**EKC/KEOPS complex subunit Tprkb (Tprkb), Mus musculus [Q8QZZ7]**

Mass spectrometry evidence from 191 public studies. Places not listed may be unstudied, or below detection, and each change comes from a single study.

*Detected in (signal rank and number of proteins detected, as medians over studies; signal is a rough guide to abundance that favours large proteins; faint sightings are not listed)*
* primary myoblasts — no. 1100 of 6000 (1 study)
* hippocampal neurons — no. 2100 of 8000 (1 study)
* glomerulus — no. 2100 of 7400 (2 studies, 760 to 3400)
* pancreatic islets — no. 2200 of 7200 (4 studies, 2200 to 3800)
* spleen T cells — no. 1600 of 3300 (1 study)
* marginal zone B cells — no. 2000 of 4900 (1 study)
* splenic marginal zone B cells — no. 2000 of 4900 (1 study)
* CD4+ T cells — no. 2300 of 5900 (4 studies, 2100 to 3100)
* C2C12 myotubes — no. 2300 of 5400 (2 studies, 2200 to 2400)
* pancreatic epithelial cells — no. 2300 of 5400 (1 study)
* retinal progenitor cells — no. 2200 of 4700 (1 study)
* immortalized bone marrow-derived macrophages — no. 1900 of 3500 (3 studies, 1900 to 2900)
* spleen — no. 2900 of 7800 (8 studies, middle half 2700 to 3200)
* microglia — no. 2700 of 6300 (7 studies, 1900 to 5400)
* spinal cord macrophages — no. 3200 of 8400 (1 study)
* tibialis anterior muscle — no. 1800 of 2800 (1 study)
* stomach — no. 3100 of 8000 (2 studies, 3100 to 3200)
* cardiomyocytes — no. 2700 of 5800 (2 studies, 2000 to 3400)
* pancreas — no. 3000 of 7400 (2 studies, 3000 to 3100)
* CD8+ T cells — no. 2900 of 6700 (6 studies, 1500 to 4100)
* naive CD4+ T cells — no. 2200 of 3800 (1 study)
* skeletal muscle — no. 3000 of 6500 (3 studies, 2600 to 3100)
* thymus — no. 3300 of 7900 (2 studies, 3000 to 3700)
* spinal cord stem cell cultures — no. 3300 of 7700 (1 study)
* cortical neurons — no. 3200 of 6900 (3 studies, 2700 to 5000)
* muscle — no. 2300 of 3500 (1 study)
* RAW264.7 cells — no. 2900 of 5700 (2 studies, 2900 to 3000)
* activated splenocytes — no. 2800 of 5000 (1 study)
* liver — no. 3000 of 5700 (34 studies, middle half 2200 to 3500)
* ovary — no. 3300 of 6900 (2 studies, 3000 to 3500)
* sublingual gland — no. 2500 of 3900 (1 study)
* brain endothelial cells — no. 3200 of 6400 (2 studies)
* activated B cells — no. 3500 of 7800 (2 studies, 3300 to 3700)
* cancer-associated fibroblasts — no. 3000 of 5500 (1 study)
* preCFU-E bone marrow progenitors — no. 2700 of 4400 (1 study)
* pluripotent stem cells — no. 3400 of 7000 (1 study)
* iKras PDAC cells — no. 2900 of 5100 (1 study)
* peritoneal macrophages — no. 3400 of 6800 (1 study)
* embryonic stem cells — no. 2900 of 5100 (10 studies, middle half 2600 to 3500)
* muscle stem cells — no. 3100 of 5900 (2 studies, 2600 to 3600)
* Hepa 1-6 cells — no. 3200 of 6100 (2 studies, 1700 to 4700)
* lung — no. 3300 of 6500 (8 studies, middle half 3000 to 3700)
* embryonic cerebral cortex — no. 3300 of 6200 (2 studies, 2600 to 3900)
* cultured microglia — no. 3500 of 7000 (1 study)
* brain — no. 3300 of 6200 (10 studies, middle half 2900 to 4000)
* alveolar macrophages — no. 2700 of 4000 (1 study)
* BV-2 cells — no. 3900 of 8100 (1 study)
* neocortex — no. 3100 of 5100 (1 study)
* retina — no. 2900 of 4500 (7 studies, 1700 to 3500)
* IMG microglial cells — no. 3800 of 7700 (2 studies, 2500 to 5100)
* hypothalamus — no. 3600 of 6700 (2 studies, 2200 to 4900)
* kidney — no. 3500 of 6700 (5 studies, 2400 to 4400)
* epididymal white adipose tissue — no. 3600 of 6700 (2 studies, 3100 to 4100)
* colon — no. 3900 of 8200 (4 studies, 2100 to 5000)
* CGR8 cells — no. 3400 of 6000 (1 study)
* mini-oocytes — no. 3400 of 6000 (1 study)
* spleen B cells — no. 3400 of 5900 (2 studies, 3000 to 3800)
* somites — no. 3800 of 7500 (1 study)
* J774A.1 cells — no. 3400 of 5900 (1 study)
* nucleus accumbens — no. 3300 of 5400 (1 study)
* bone marrow-derived macrophages — no. 3500 of 6300 (3 studies, 2300 to 4200)
* gastruloids — no. 3000 of 4400 (1 study)
* small cell lung cancer cells — no. 3400 of 5700 (1 study)
* anterior presomitic mesoderm — no. 3900 of 7500 (1 study)
* cerebral cortex — no. 3800 of 7100 (4 studies, 2600 to 5700)
* small intestine — no. 3800 of 6900 (1 study)
* naive CD8+ T cells — no. 3000 of 4300 (1 study)
* T cells — no. 4000 of 7400 (1 study)
* brown adipose tissue — no. 3400 of 5400 (4 studies, 2400 to 4600)
* cytotoxic T cells — no. 3800 of 6800 (3 studies, 3300 to 3900)
* hippocampus — no. 3900 of 7300 (7 studies, 2300 to 4400)
* C2C12 cells — no. 3600 of 6100 (2 studies, 3200 to 4000)
* heart — no. 3400 of 5200 (4 studies, 2500 to 3700)
* primary neurons — no. 4500 of 9200 (1 study)
* gonadal white adipocytes — no. 4100 of 7600 (1 study)
* immortalized macrophages — no. 3400 of 4900 (1 study)
* B cells — no. 4000 of 6800 (2 studies, 2700 to 5200)
* testis — no. 4300 of 7800 (4 studies, 3000 to 5300)
* γδT17 cells — no. 3800 of 6100 (1 study)
* cerebellum — no. 3900 of 6300 (2 studies, 3300 to 4600)
* intestine — no. 4500 of 7800 (2 studies, 4000 to 5000)
* posterior presomitic mesoderm — no. 4400 of 7400 (1 study)
* blood myeloid cells — no. 4000 of 6000 (1 study)
* subcutaneous adipose tissue — no. 4900 of 8700 (1 study)
* cardiac outflow tract — no. 4200 of 6200 (1 study)
* lymph node T cells — no. 4500 of 7000 (1 study)
* mast cells — no. 4400 of 6600 (1 study)
* visceral adipose tissue — no. 5100 of 8700 (1 study)
* lung fibroblasts — no. 4600 of 7100 (1 study)
* fibroblasts — no. 4900 of 7900 (1 study)
* blood progenitor cells — no. 5000 of 8300 (1 study)
* hepatocytes — no. 4700 of 7100 (2 studies, 4300 to 5100)
* forearm bone — no. 4400 of 6400 (1 study)
* thalamus — no. 5300 of 8800 (1 study)
* spermatogonia — no. 4800 of 7300 (1 study)
* embryonic fibroblasts — no. 4700 of 6900 (7 studies, 4300 to 5700)
* kidney glomerulus — no. 5600 of 8800 (1 study)

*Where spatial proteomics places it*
* cytoplasm — liver

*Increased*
* day 3 vs day 0 of reprogramming, CYLD-deficient [mouse embryonic fibroblasts and early iPSC colonies during reprogramming with Yamanaka factors]: 1.6x (n=3)
* 120 h vs 0 h [mouse embryonic stem cell-derived gastruloids]: 1.8x (n=3)
* type 2 diabetes (DMSO vehicle) vs healthy control [hippocampus of adult mice]: 1.5x (n=4)
* 8F mini-oocytes (day 21) vs in vivo fully grown oocytes [oocyte-like cells (mini-oocytes) induced in culture from mouse embryonic stem cells vs fully grown oocytes collected from ovaries of mice]: 2.4x (n=3)
* p300/CBP double knockout (day 5) vs wild type [tibialis anterior skeletal muscle of adult mice]: 1.4x (n=3)

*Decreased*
* Myc knockout vs control [splenic follicular B cells from mice, sorted and activated in culture with anti-IgM and IL-4 for 24 h]: 1.7x (n=3)
* LPS + IL-4 stimulation vs naive [primary B cells from mouse lymph nodes, activated in culture]: 1.6x (n=3)
* activated vs naive [primary B cells from mouse lymph nodes]: 1.6x (n=3)
* LPS and IL-4 (24 h) vs naive [CD19+ B cells sorted from lymph nodes of adult C57BL/6 mice]: 2.1x (n=3)
* anti-CD40 (40 h) vs naive [B cells purified from lymph nodes of adult C57BL/6 mice]: 2.2x (n=3)
* anti-CD40 + IL-4 (40 h) vs naive [B cells purified from lymph nodes of adult C57BL/6 mice]: 4.5x (n=3)
* anti-IgM (40 h) vs naive [B cells purified from lymph nodes of adult C57BL/6 mice]: 2.9x (n=3)
* anti-IgM + anti-CD40 (40 h) vs naive [B cells purified from lymph nodes of adult C57BL/6 mice]: 2.8x (n=3); this study has 2 more such comparisons
* Pam3CSK4 priming then transfected Kdo2-lipid A vs untreated [immortalized bone-marrow-derived macrophages from mice]: 2.5x (n=3)
* young plasma sEV injection vs PBS injection [kidney of 21-month-old male C57BL/6J mice]: 1.5x (n=4)
* postnatal day 5 vs day 2 [oocytes isolated from mouse ovaries]: 2.1x (n=6)
* postnatal day 15 vs day 10 [oocytes isolated from mouse ovaries]: 2.3x (n=6)

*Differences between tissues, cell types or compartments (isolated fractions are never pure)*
* lung vs liver, ZT10 [Mus musculus nuclear extract]: 2.3x lower (n=3)